# Pleckstrin homology domain-containing family A member 2 (PLEKHA2), Homo sapiens (entries 1 to 150 of 301)

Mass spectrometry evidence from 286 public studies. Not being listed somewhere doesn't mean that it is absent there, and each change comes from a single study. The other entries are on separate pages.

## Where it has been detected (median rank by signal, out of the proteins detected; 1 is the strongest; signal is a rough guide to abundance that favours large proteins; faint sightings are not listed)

  chronic lymphocytic leukemia cells [#530 of 3800 (3 studies, 420 to 770)]
  Burkitt lymphoma tumor [#640 of 4900 (1 study)]
  OCI-Ly1 cells [#940 of 7900 (1 study)]
  B cells [#710 of 4400 (2 studies, 540 to 880)]
  JJN-3 cells [#1300 of 8400 (1 study)]
  iPSC-derived retinal pigment epithelium [#1300 of 7600 (1 study)]
  THP-1 macrophages (Homo sapiens with Vaccinia virus) [#1300 of 7200 (1 study)]
  naive B cells [#960 of 3300 (2 studies, 830 to 1100)]
  retinal pigment epithelium [#1400 of 7100 (1 study)]
  prostate cancer organoids [#1500 of 7100 (1 study)]
  dentate gyrus [#1200 of 4900 (1 study)]
  MEL202 R625G-DEG cells [#1600 of 7900 (1 study)]
  synovial membrane [#1700 of 7000 (1 study)]
  LPS141 cells [#1700 of 6600 (1 study)]
  renal proximal tubular epithelial cells (Homo sapiens with BK polyomavirus) [#2000 of 7500 (1 study)]
  mesangial cells [#1900 of 6800 (1 study)]
  renal proximal tubular epithelial cells [#2000 of 7500 (1 study)]
  HFFF2 cells [#2000 of 6700 (1 study)]
  OPM-2 cells [#2200 of 8100 (1 study)]
  RCC4 cells [#2000 of 6300 (1 study)]
  tonsil [#1800 of 5000 (1 study)]
  2-cell embryo [#2000 of 6100 (1 study)]
  A-498 cells [#2200 of 7400 (1 study)]
  urothelial cells (Homo sapiens with BK polyomavirus) [#2300 of 7500 (1 study)]
  urothelial cells [#2300 of 7500 (1 study)]
  anterior lens capsule [#2000 of 5500 (1 study)]
  LP-1 cells [#2400 of 8100 (1 study)]
  prefrontal cortex [#2500 of 8500 (1 study)]
  peripheral blood mononuclear cells [#2200 of 6100 (4 studies, 360 to 3500)]
  THP-1 macrophages [#2100 of 5200 (6 studies, 1300 to 3800)]
  tumor [#2300 of 6200 (1 study)]
  iPSC-derived microglia [#2400 of 6700 (2 studies, 2000 to 2800)]
  SeAx cells [#1700 of 3500 (1 study)]
  NALM-6 cells [#2700 of 8100 (1 study)]
  JeKo-1 cells [#2200 of 5500 (1 study)]
  DAOY cells [#2600 of 7000 (1 study)]
  blood neutrophils [#1900 of 4000 (6 studies, 1100 to 2300)]
  brain [#2500 of 6300 (1 study)]
  white matter [#2600 of 6900 (1 study)]
  CD34+ hematopoietic stem/progenitor cells [#2600 of 7000 (1 study)]
  colorectal cancer organoids [#2500 of 6300 (2 studies, 1500 to 3600)]
  ovarian clear cell carcinoma cells [#2500 of 6100 (1 study)]
  germinal vesicle oocytes [#2500 of 6000 (1 study)]
  HMy2.C1R cells [#2800 of 7700 (1 study)]
  cerebral organoids [#2800 of 7300 (2 studies, 400 to 5200)]
  SK-MEL-28 cells [#3400 of 11000 (1 study)]
  bone marrow plasma cells [#2600 of 5900 (1 study)]
  pleura [#2500 of 5500 (1 study)]
  T cells [#2200 of 4200 (2 studies, 2000 to 2400)]
  KG-1 cells [#2700 of 6000 (1 study)]
  spleen [#2000 of 3200 (1 study)]
  OCI cells [#1900 of 2900 (1 study)]
  memory T cells [#2600 of 5500 (1 study)]
  CD4+CCR6+ T cells [#2500 of 5000 (1 study)]
  NCI-H929 cells [#3300 of 8500 (1 study)]
  LS180 cells [#3700 of 11000 (1 study)]
  Calu-3 cells (Homo sapiens with Severe acute respiratory syndrome coronavirus 2) [#3100 of 7500 (2 studies, 2000 to 4200)]
  AML cells [#2700 of 5700 (2 studies, 2400 to 3000)]
  T-ALL cells [#3100 of 7500 (1 study)]
  HFFF-TERT fibroblasts (Homo sapiens with Vaccinia virus) [#3000 of 6900 (2 studies)]
  MOLT-4 cells [#2700 of 5600 (2 studies, 2000 to 3300)]
  SKOV3-IP1 cells [#2800 of 6300 (1 study)]
  bone marrow mesenchymal stem cells [#3000 of 7100 (1 study)]
  SEM cells [#3300 of 8100 (1 study)]
  hTERT RPE-1 cells [#3200 of 7800 (2 studies, 3100 to 3300)]
  HT-1080 cells [#3400 of 8500 (2 studies, 3300 to 3500)]
  fibroblasts (Homo sapiens with human cytomegalovirus) [#3000 of 6600 (1 study)]
  HFFF-TERT fibroblasts (Homo sapiens with Human betaherpesvirus 5) [#2900 of 6200 (1 study)]
  HFFF2 cells (Homo sapiens with Human betaherpesvirus 5) [#3000 of 6800 (1 study)]
  kidney [#2000 of 2900 (1 study)]
  LM2 cells [#3200 of 7400 (1 study)]
  THP-1 cells (Homo sapiens with Mycobacterium marinum) [#2000 of 3100 (1 study)]
  neutrophils [#2600 of 5000 (1 study)]
  U1 cells (Homo sapiens with Human immunodeficiency virus 1) [#3000 of 6400 (1 study)]
  OVCAR-8 cells [#3000 of 6300 (2 studies, 2100 to 3900)]
  kidney tubular epithelial cells [#3600 of 9200 (1 study)]
  pancreatic tumor [#3500 of 8200 (2 studies, 3200 to 3700)]
  hippocampus [#2500 of 4100 (2 studies, 2100 to 2900)]
  HFFF-TERT fibroblasts [#3200 of 6900 (2 studies, 3100 to 3300)]
  SaOS-2 cells [#3200 of 7000 (1 study)]
  BT-549 cells [#3300 of 7200 (2 studies, 2900 to 3700)]
  monocyte-derived macrophages [#3000 of 5800 (4 studies, 2600 to 3100)]
  RC-K8 cells [#3500 of 7800 (1 study)]
  A1847 cells [#2600 of 4400 (1 study)]
  ARPE-19 cells [#3200 of 6600 (2 studies, 3000 to 3400)]
  Ishikawa cells [#3300 of 6800 (1 study)]
  osteoblasts [#3400 of 7100 (1 study)]
  microglia [#3400 of 7200 (1 study)]
  lung [#3400 of 7300 (4 studies, 1300 to 4700)]
  U937 cells [#3100 of 5800 (5 studies, 2600 to 3600)]
  cultured cancer cells [#3700 of 8300 (1 study)]
  CD8+ CAR-T cells [#3200 of 6400 (1 study)]
  SW1990 cells [#3400 of 7000 (1 study)]
  foreskin fibroblasts [#3900 of 9000 (1 study)]
  MM.1S cells [#3200 of 5900 (7 studies, 1800 to 4100)]
  mammary epithelial and breast cancer cell lines [#2700 of 4300 (1 study)]
  craniopharyngioma [#3000 of 5300 (1 study)]
  melanoma [#3600 of 7400 (2 studies, 3300 to 3900)]
  mobilized peripheral blood CD34+ cells [#3800 of 8300 (1 study)]
  vertebra [#3200 of 5700 (1 study)]
  LX-2 cells [#3600 of 7300 (2 studies, 2700 to 4400)]
  KBM-7 cells [#3600 of 7500 (1 study)]
  TEX cells [#3500 of 6800 (1 study)]
  patient-derived glioblastoma cells [#2700 of 4100 (1 study)]
  glioma stem cells [#3900 of 8500 (2 studies)]
  left ventricle [#3400 of 6200 (3 studies, 2500 to 3400)]
  Jurkat cells [#3500 of 6800 (11 studies, middle half 2800 to 4000)]
  myocardium [#3400 of 6000 (1 study)]
  OCI-AML5 cells [#3300 of 5900 (1 study)]
  pericytes [#3600 of 6500 (1 study)]
  osteosarcoma cells [#3700 of 7100 (1 study)]
  1321N1 cells [#4600 of 11000 (1 study)]
  BJ-5ta cells [#3600 of 6400 (1 study)]
  leukemic stem/progenitor cells [#4000 of 7800 (1 study)]
  PNT1A cells [#3300 of 5300 (1 study)]
  LS1034 cells [#4000 of 7900 (1 study)]
  MV4-11 cells [#4100 of 8100 (2 studies, 4000 to 4100)]
  fibroblasts (Homo sapiens with Murine respirovirus) [#3900 of 7300 (1 study)]
  cancer-associated fibroblasts [#3600 of 6400 (1 study)]
  KM12 cells [#3000 of 4300 (1 study)]
  SD-1 cells [#3400 of 5700 (1 study)]
  HFFF-TERT fibroblasts (Homo sapiens with human cytomegalovirus) [#3500 of 5800 (1 study)]
  proximal tubular epithelial cells [#3700 of 6400 (1 study)]
  glioblastoma cells [#3900 of 7200 (3 studies, 2400 to 4600)]
  temporal cortex [#3200 of 4800 (2 studies, 2900 to 3500)]
  K562 cells [#4100 of 7700 (7 studies, 2400 to 4800)]
  Kasumi-1 cells [#3300 of 5200 (2 studies, 2700 to 4000)]
  SUM159PT cells [#3700 of 6400 (3 studies, 2100 to 3800)]
  fibroblasts [#3900 of 7000 (2 studies, 3800 to 4000)]
  cerebral cortex [#3500 of 5500 (2 studies, 3300 to 3600)]
  blastocyst [#3600 of 5800 (1 study)]
  iPSC-derived macrophages [#3400 of 5300 (3 studies, 1900 to 4300)]
  GAMG cells [#3800 of 6600 (1 study)]
  naive T cells [#3500 of 5400 (1 study)]
  MDA-MB-231 cells [#3900 of 6800 (6 studies, 950 to 4300)]
  pericytes (Homo sapiens with Human immunodeficiency virus 1 with Severe acute respiratory syndrome coronavirus 2) [#3800 of 6500 (1 study)]
  pancreatic islets [#4000 of 6900 (1 study)]
  MCF7 cells [#4000 of 6900 (1 study)]
  Ramos cells [#4000 of 6700 (2 studies, 3900 to 4000)]
  interventricular septum [#3600 of 5400 (1 study)]
  pericytes (Homo sapiens with Severe acute respiratory syndrome coronavirus 2) [#3900 of 6500 (1 study)]
  BT-20 cells [#4400 of 8100 (1 study)]
  head and neck squamous cell carcinoma tumor [#4700 of 9200 (1 study)]
  aortic smooth muscle cells [#3500 of 5300 (1 study)]
  COR-L24 cells [#4500 of 8500 (1 study)]
  right atrium [#3600 of 5300 (1 study)]
  mesenchymal stem cells [#4100 of 6900 (2 studies, 3700 to 4500)]
  Huh7 cells [#4500 of 8300 (4 studies, 2500 to 6600)]
  HEL cells [#3600 of 5500 (1 study)]
  giant cell tumor of bone cells [#4100 of 7000 (1 study)]